== Homo sapiens L1CAM – Neural cell adhesion molecule L1 [P32004] (entries 1 to 279 of 559) ==

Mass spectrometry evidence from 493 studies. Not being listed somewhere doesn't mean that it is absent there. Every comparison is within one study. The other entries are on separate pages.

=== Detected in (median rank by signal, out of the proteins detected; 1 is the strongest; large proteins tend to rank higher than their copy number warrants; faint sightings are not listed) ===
  premotor cortex | rank 56 of 3700 (1 study)
  motor cortex | rank 85 of 3000 (1 study)
  spinal cord | rank 55 of 820 (1 study)
  subplate | rank 67 of 830 (1 study)
  cerebellar white matter | rank 91 of 890 (1 study)
  induced neurons | rank 260 of 5900 (5 studies, 160 to 390)
  perirhinal cortex | rank 240 of 4900 (1 study)
  cortical organoids | rank 240 of 4900 (3 studies, 180 to 380)
  cerebellum | rank 220 of 3700 (5 studies, 100 to 380)
  entorhinal cortex | rank 250 of 4800 (1 study)
  midbrain organoids | rank 240 of 4400 (2 studies, 210 to 280)
  iPSC-derived neuronal cells | rank 330 of 7600 (1 study)
  hippocampal graft (Homo sapiens with Mus musculus) | rank 330 of 7600 (1 study)
  iPSC-derived neural cells | rank 360 of 8300 (1 study)
  MD55A3 cells | rank 350 of 7700 (1 study)
  striatum | rank 130 of 840 (1 study)
  OECM-1 cells | rank 400 of 6700 (1 study)
  CA1 region of hippocampus | rank 360 of 5300 (1 study)
  cerebral cortex | rank 350 of 4600 (6 studies, 190 to 590)
  temporal cortex | rank 360 of 4800 (2 studies, 270 to 460)
  dorsal subventricular zone | rank 150 of 770 (1 study)
  meninges | rank 270 of 2400 (1 study)
  iPSC-derived neurons | rank 460 of 6900 (5 studies, 230 to 1400)
  prefrontal cortex | rank 260 of 1600 (3 studies, 120 to 730)
  frontal cortex | rank 390 of 3500 (6 studies, 190 to 690)
  hippocampus | rank 430 of 4100 (4 studies, 410 to 750)
  vestibular schwannoma | rank 160 of 530 (1 study)
  pluripotent stem cell-derived neurons | rank 460 of 4100 (1 study)
  brain parenchyma | rank 180 of 570 (1 study)
  GAMG cells | rank 640 of 7000 (2 studies, 320 to 950)
  CaOV3 cells | rank 550 of 5000 (1 study)
  cerebellar cortex | rank 260 of 1100 (2 studies, 150 to 380)
  medulloblastoma tumor | rank 720 of 8300 (1 study)
  amygdala | rank 330 of 1700 (1 study)
  RH36 cells | rank 550 of 4300 (1 study)
  tonsil | rank 600 of 5000 (1 study)
  451Lu cells | rank 540 of 4000 (1 study)
  middle temporal gyrus | rank 500 of 3200 (1 study)
  neuroblastoma cells | rank 550 of 3800 (1 study)
  BE(2)-C cells | rank 660 of 5400 (2 studies, 490 to 840)
  cerebrospinal fluid | rank 270 of 870 (21 studies, middle half 240 to 380)
  NB1 cells | rank 830 of 8300 (2 studies, 180 to 1500)
  COR-L24 cells | rank 840 of 8500 (1 study)
  iPSC-derived dopaminergic neurons | rank 860 of 8800 (1 study)
  parietal cortex | rank 560 of 3700 (1 study)
  kidney tubular epithelial cells | rank 920 of 9200 (1 study)
  SK-N-BE(2) cells | rank 780 of 6600 (2 studies, 700 to 860)
  sensorimotor cortex | rank 550 of 3200 (1 study)
  OVSAHO cells | rank 700 of 5000 (1 study)
  adipose tissue mast cells | rank 560 of 3000 (1 study)
  HFFF2 cells | rank 860 of 6700 (1 study)
  occipital cortex | rank 660 of 3800 (1 study)
  iPSC-derived cortical neurons | rank 790 of 5500 (2 studies, 96 to 1500)
  SK-N-BE(2)-C cells | rank 740 of 4700 (1 study)
  brain | rank 720 of 4500 (4 studies, 350 to 2200)
  LM3 cells | rank 790 of 5300 (1 study)
  dorsolateral prefrontal cortex | rank 580 of 2800 (1 study)
  intestine | rank 560 of 2600 (1 study)
  IGROV1 cells | rank 820 of 5200 (1 study)
  colon submucosa/wall | rank 630 of 3000 (1 study)
  aqueous humor | rank 440 of 1500 (2 studies, 280 to 610)
  SK-N-BE(2) cells (Homo sapiens with Human alphaherpesvirus 3) | rank 870 of 5600 (1 study)
  H4 neuroglioma cells | rank 690 of 3500 (1 study)
  temporal lobe | rank 720 of 3800 (1 study)
  SCC13 cells | rank 800 of 4400 (1 study)
  iPSC-derived midbrain dopaminergic neurons | rank 1000 of 6800 (2 studies, 320 to 1700)
  peripheral nerve | rank 260 of 450 (1 study)
  substantia nigra | rank 700 of 3200 (4 studies, 170 to 1100)
  retina | rank 810 of 4100 (2 studies, 720 to 910)
  cervical squamous cell carcinoma cells | rank 1000 of 6300 (1 study)
  olfactory bulb | rank 720 of 3000 (2 studies, 540 to 890)
  ovarian clear cell carcinoma cells | rank 1000 of 6100 (1 study)
  brain capillary | rank 260 of 390 (1 study)
  white matter | rank 680 of 2500 (4 studies, 380 to 2100)
  SKOV3-IP1 cells | rank 1100 of 6300 (1 study)
  KYSE-270 cells | rank 1300 of 8300 (1 study)
  Panc-1 cells | rank 1100 of 5600 (8 studies, middle half 690 to 2000)
  HMC3 cells | rank 1300 of 8100 (2 studies, 1200 to 1400)
  RCC4 cells | rank 1200 of 6300 (1 study)
  KCNR cells | rank 1400 of 8700 (1 study)
  SK-HEP-1 cells | rank 910 of 3600 (1 study)
  blood serum | rank 350 of 520 (1 study)
  Caki-1 cells | rank 730 of 2300 (2 studies, 690 to 770)
  paraganglioma | rank 910 of 3500 (1 study)
  urine | rank 650 of 1700 (8 studies, middle half 610 to 850)
  cerebral organoids | rank 1200 of 6100 (7 studies, 480 to 2000)
  BJ-5ta cells | rank 1300 of 6400 (1 study)
  medulloblastoma | rank 1400 of 7700 (2 studies, 690 to 2200)
  T24 cells | rank 1200 of 5700 (3 studies, 580 to 2100)
  kidney cortex | rank 1300 of 6200 (1 study)
  brainstem | rank 1100 of 4000 (1 study)
  low-grade serous ovarian carcinoma cell lines | rank 1300 of 5500 (1 study)
  SK-OV-3 cells | rank 1100 of 4400 (4 studies, 900 to 1800)
  RMG-1 cells | rank 860 of 2500 (1 study)
  vitreous humor | rank 440 of 640 (1 study)
  iPSC-derived myoblasts | rank 1400 of 5700 (1 study)
  LX-2 cells | rank 1500 of 7300 (2 studies, 1200 to 1900)
  ACHN cells | rank 1100 of 3400 (1 study)
  OVCAR-3 cells | rank 1600 of 7300 (3 studies, 1400 to 2600)
  CHP-212 cells | rank 800 of 1900 (1 study)
  Mast97 cells | rank 1700 of 8700 (1 study)
  fibroblasts (Homo sapiens with Murine respirovirus) | rank 1600 of 7300 (1 study)
  SiHa cells (Homo sapiens with Human papillomavirus type 16) | rank 1200 of 3900 (1 study)
  HCC38 cells | rank 600 of 960 (1 study)
  iPSC-derived astrocytes (Homo sapiens with JC polyomavirus) | rank 1700 of 7600 (1 study)
  skin mast cells | rank 1100 of 2900 (1 study)
  2-cell embryo | rank 1600 of 6100 (1 study)
  brainstem organoids | rank 1100 of 3000 (1 study)
  HSC-6 cells | rank 1200 of 3200 (1 study)
  trigeminal ganglion | rank 1000 of 2300 (1 study)
  MAST109 cells | rank 2000 of 8700 (1 study)
  IMR-32 cells | rank 1200 of 3200 (1 study)
  fibroblasts (Homo sapiens with Human betaherpesvirus 5) | rank 1800 of 6900 (1 study)
  BT-20 cells | rank 2000 of 8100 (1 study)
  proximal tubular epithelial cells | rank 1700 of 6400 (1 study)
  NBL-S cells | rank 1400 of 3900 (1 study)
  HFFF2 cells (Homo sapiens with Human betaherpesvirus 5) | rank 1800 of 6800 (1 study)
  colon | rank 1300 of 3600 (6 studies, 1200 to 2200)
  MelJuSo cells | rank 1600 of 5000 (2 studies)
  SH-SY5Y cells | rank 1900 of 7000 (11 studies, middle half 1400 to 2300)
  colon mucosa | rank 1500 of 4600 (2 studies, 1500 to 1600)
  dentate gyrus | rank 1600 of 4900 (1 study)
  cortical neurons | rank 1100 of 2200 (1 study)
  amniotic fluid cells | rank 1200 of 2700 (1 study)
  Caki-2 cells | rank 1400 of 3300 (1 study)
  fibroblasts | rank 2000 of 7000 (2 studies, 1500 to 2500)
  SK-MEL-28 cells | rank 2500 of 11000 (1 study)
  Purkinje cells | rank 1400 of 3400 (1 study)
  SNU-C5 cells (Homo sapiens with Escherichia coli) | rank 2400 of 9100 (1 study)
  NIH:OVCAR-3 cells | rank 1700 of 4900 (1 study)
  skin-derived mast cells | rank 1600 of 4100 (1 study)
  SK-MEL-147 cells | rank 2300 of 8000 (1 study)
  HFFF-TERT fibroblasts (Homo sapiens with Vaccinia virus) | rank 2100 of 6900 (2 studies, 1700 to 2500)
  SNU-C5 cells | rank 2300 of 8000 (1 study)
  A1847 cells | rank 1700 of 4400 (1 study)
  N/TERT-1 keratinocytes | rank 2100 of 6900 (1 study)
  SW480 cells | rank 2200 of 7400 (6 studies, 1200 to 4700)
  telencephalic organoids | rank 2000 of 5900 (1 study)
  appendix | rank 1200 of 2000 (1 study)
  germinal vesicle oocytes | rank 2100 of 6000 (1 study)
  MCF-7 cells | rank 2400 of 7500 (10 studies, middle half 1900 to 2800)
  frontal lobe | rank 1500 of 3000 (1 study)
  lentoid bodies | rank 2600 of 8700 (1 study)
  MDA-MB-231 cells | rank 1900 of 4700 (21 studies, middle half 1500 to 2500)
  H460 cells | rank 1500 of 3000 (1 study)
  HFF-1 cells (Homo sapiens with Human betaherpesvirus 5) | rank 2000 of 5100 (1 study)
  PEO1 cells | rank 2300 of 6300 (1 study)
  HFFF-TERT fibroblasts | rank 2400 of 6900 (2 studies, 2100 to 2700)
  HFFF-TERT fibroblasts (Homo sapiens with human cytomegalovirus) | rank 2200 of 5800 (1 study)
  U2OS cells | rank 2400 of 6700 (12 studies, middle half 1800 to 3200)
  right atrium | rank 2100 of 5200 (2 studies, 1700 to 2500)
  H4 cells | rank 2100 of 5100 (1 study)
  RD cells | rank 2600 of 7700 (2 studies, 1800 to 3400)
  brain organoids (Homo sapiens with Oropouche virus) | rank 2200 of 5200 (1 study)
  MDA-MB-415 cells | rank 1900 of 4000 (1 study)
  OVCAR-8 cells | rank 2400 of 6000 (3 studies, 1200 to 3000)
  Merkel cell carcinoma xenograft tumor (Homo sapiens with Mus musculus) | rank 3200 of 11000 (1 study)
  OV231 cells | rank 2600 of 7200 (1 study)
  HFFF-TERT fibroblasts (Homo sapiens with Human betaherpesvirus 5) | rank 2600 of 7000 (2 studies, 1800 to 3400)
  gastric cancer cell lines | rank 2700 of 7500 (1 study)
  SK-MEL-239 cells | rank 2100 of 4700 (1 study)
  kidney tubulointerstitium | rank 2600 of 6800 (1 study)
  olfactory mucosa | rank 1800 of 3300 (1 study)
  kidney tubules | rank 2200 of 5000 (1 study)
  trophectoderm stem cells | rank 1800 of 3000 (1 study)
  embryoid bodies | rank 2800 of 7200 (1 study)
  ileum | rank 2000 of 3500 (1 study)
  SNU-387 cells | rank 2700 of 6300 (2 studies, 2400 to 3000)
  A375 cells | rank 2700 of 6200 (10 studies, middle half 1700 to 3600)
  fibroblasts (Homo sapiens with human cytomegalovirus) | rank 2800 of 6600 (1 study)
  HFF-1 cells | rank 3000 of 7200 (2 studies)
  SK-BR-3 cells | rank 2700 of 5700 (2 studies, 2000 to 3300)
  high-grade glioma | rank 2400 of 4600 (1 study)
  skeletal muscle | rank 2600 of 5100 (1 study)
  melanoma | rank 3100 of 7300 (1 study)
  podocytes | rank 1900 of 2900 (1 study)
  CHME3 cells | rank 2200 of 3800 (1 study)
  trophoblast stem cells | rank 2600 of 5200 (2 studies, 1600 to 3700)
  Huh7 cells | rank 3400 of 8600 (2 studies, 1800 to 4900)
  SW1990 cells | rank 3100 of 7000 (1 study)
  MCF10A cells | rank 3000 of 6800 (2 studies, 2700 to 3300)
  embryonic stem cells | rank 3100 of 6900 (5 studies, 2000 to 4600)
  D283 Med cells | rank 3600 of 9600 (1 study)
  kidney | rank 2300 of 3900 (3 studies, 1900 to 2600)
  glioblastoma tumor | rank 2100 of 3100 (1 study)
  myotubes | rank 2600 of 4800 (1 study)
  JSQ-3 cells | rank 2100 of 3300 (1 study)
  temporal artery | rank 2400 of 4200 (1 study)
  foreskin fibroblasts | rank 3200 of 7200 (1 study)
  WM239A cells | rank 3200 of 7200 (1 study)
  skin | rank 2500 of 4500 (4 studies, 1400 to 3600)
  Caco-2 cells (Homo sapiens with Severe acute respiratory syndrome coronavirus 2) | rank 3000 of 6300 (2 studies, 1000 to 4900)
  colon organoids | rank 3200 of 7400 (1 study)
  luminal progenitor cells | rank 2900 of 5800 (1 study)
  pheochromocytoma cells | rank 2300 of 3600 (1 study)
  SW620 cells | rank 3300 of 7300 (2 studies, 2200 to 4300)
  Caco-2 cells | rank 3200 of 7100 (2 studies, 1500 to 4900)
  A-498 cells | rank 2200 of 3300 (1 study)
  KURAMOCHI cells | rank 2800 of 5100 (1 study)
  heart left ventricle | rank 3200 of 6800 (2 studies, 2900 to 3500)
  MCF7 and T47D cells | rank 3400 of 7400 (1 study)
  mesangial cells | rank 3300 of 6800 (1 study)
  myoblasts (Homo sapiens with Zika virus) | rank 2300 of 3300 (1 study)
  induced pluripotent stem cells | rank 3600 of 7700 (10 studies, middle half 3100 to 3900)
  neural stem cells | rank 3700 of 8400 (2 studies, 2600 to 4800)
  glioma stem cells | rank 3800 of 8500 (2 studies, 2300 to 5400)
  AGS cells | rank 3300 of 6400 (2 studies, 2900 to 3700)
  endometrium | rank 2600 of 4000 (1 study)
  occipital artery | rank 2700 of 4200 (1 study)
  glioblastoma | rank 3900 of 8300 (2 studies, 2300 to 5500)
  NCI-H1568 cells | rank 3600 of 7200 (1 study)
  NT2-D1 cells | rank 3000 of 4800 (1 study)
  metastatic pancreatic ductal adenocarcinoma tumor | rank 3700 of 7000 (1 study)
  GSC456 glioblastoma stem cells | rank 3700 of 7000 (1 study)
  Hs 578T cells | rank 3300 of 5500 (1 study)
  HepG2 cells | rank 4000 of 8000 (6 studies, 1200 to 4900)
  choroid plexus organoids | rank 3500 of 6300 (1 study)
  ovarian tumor | rank 4000 of 8100 (2 studies, 3200 to 4900)
  HK-2 cells (Homo sapiens with Severe acute respiratory syndrome coronavirus 2) | rank 3000 of 4300 (1 study)
  left atrium | rank 3300 of 5300 (1 study)
  neurons | rank 3500 of 5800 (1 study)
  RC-K8 cells | rank 4100 of 7800 (1 study)
  BT-549 cells | rank 4000 of 7500 (1 study)
  A375R cells | rank 3500 of 5600 (1 study)
  differentiated neural progenitor cells | rank 3600 of 5900 (1 study)
  LM2 cells | rank 4100 of 7400 (1 study)
  placenta barrier model | rank 4100 of 7200 (1 study)
  left ventricle | rank 4000 of 6700 (2 studies, 2900 to 5000)
  HEK293 cells | rank 4300 of 7900 (6 studies, 2400 to 7100)
  HT-29 cells | rank 4100 of 6800 (1 study)
  pancreatic tumor | rank 4500 of 8200 (2 studies, 3900 to 5100)
  pancreatic neuroendocrine neoplasm | rank 4200 of 7000 (1 study)
  TT cells | rank 4500 of 8100 (1 study)
  Calu-3 cells | rank 4400 of 7400 (2 studies, 4000 to 4700)
  double-positive cells | rank 3900 of 5800 (1 study)
  HCT116 cells | rank 4500 of 7900 (6 studies, 2900 to 6000)
  transplanted colon organoids | rank 4200 of 6700 (1 study)
  LS1034 cells | rank 4600 of 7900 (1 study)
  iPSC-derived cardiac cells | rank 4400 of 6800 (1 study)
  colorectal tumor | rank 5400 of 10000 (1 study)
  K029A cells | rank 4400 of 6600 (1 study)
  A549 cells | rank 5000 of 8400 (2 studies, 3400 to 6600)
  1321N1 cells | rank 5700 of 11000 (1 study)
  jejunal enteroids | rank 4500 of 6700 (1 study)
  MDA-MB-468 cells | rank 5800 of 11000 (1 study)
  Calu-3 cells (Homo sapiens with Severe acute respiratory syndrome coronavirus 2) | rank 4900 of 7400 (3 studies, 2200 to 5000)
  BLM cells | rank 5200 of 7700 (1 study)
  Ewing sarcoma cells | rank 5100 of 7300 (1 study)
  K562 cells | rank 5100 of 7500 (1 study)
  iPSC-derived cardiomyocytes | rank 6300 of 11000 (1 study)
  SK-MEL-2 cells | rank 5400 of 8000 (1 study)
  NCI-H660 cells | rank 5900 of 9500 (1 study)
  MEL202 R625G-DEG cells | rank 5500 of 7900 (1 study)
  lung | rank 6000 of 8800 (1 study)
  LS180 cells | rank 7400 of 11000 (1 study)

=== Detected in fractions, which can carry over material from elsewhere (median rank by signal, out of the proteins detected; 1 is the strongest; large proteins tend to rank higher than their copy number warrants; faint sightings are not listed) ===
  HF-TERT fibroblasts, cell surface (Homo sapiens with human cytomegalovirus) | rank 13 of 1700 (1 study)
  kidney organoids, cell surface | rank 6 of 350 (1 study)
  OVCAR-8 cells, cell surface | rank 13 of 1300 (1 study)
  PANC-1 cells, cell surface | rank 17 of 1400 (1 study)
  HFFF-TERT fibroblasts, cell surface | rank 28 of 1900 (2 studies, 23 to 34)
  glioblastoma cells, mitochondria-associated membranes | rank 100 of 7500 (1 study)
  NB-19 cells, culture medium | rank 42 of 750 (1 study)
  hippocampus, RIPA buffer extract | rank 100 of 4200 (1 study)
  SK-N-BE(2)-C cells, plasma membrane | rank 110 of 4900 (1 study)
  SH-SY5Y cells, cell surface | rank 77 of 2300 (1 study)
  N/TERT keratinocytes, cell surface | rank 91 of 2800 (1 study)
  MIA PaCa-2 cells, cell surface | rank 63 of 1300 (1 study)
  NBL-S cells, plasma membrane | rank 130 of 4800 (1 study)
  angular gyrus, sarkosyl-insoluble fraction | rank 170 of 7500 (1 study)
  cerebral cortex, synaptoneurosomes | rank 160 of 5400 (1 study)
  angular gyrus, Sarkosyl-soluble fraction | rank 140 of 4000 (1 study)
  neuroblastoma xenograft, plasma membrane | rank 170 of 4300 (1 study)
  white matter, extracellular vesicles | rank 160 of 3500 (1 study)
  PNT2 cells, membranes | rank 150 of 3000 (1 study)
  PANC-1 cells, culture medium | rank 100 of 1400 (2 studies, 21 to 190)
  Kelly cells, culture medium | rank 85 of 690 (1 study)
  NB-EBC1 cells, plasma membrane | rank 230 of 5000 (1 study)
  trophectoderm stem cells, cell surface | rank 110 of 1000 (1 study)
  T-47D cells, extracellular vesicles | rank 93 of 690 (1 study)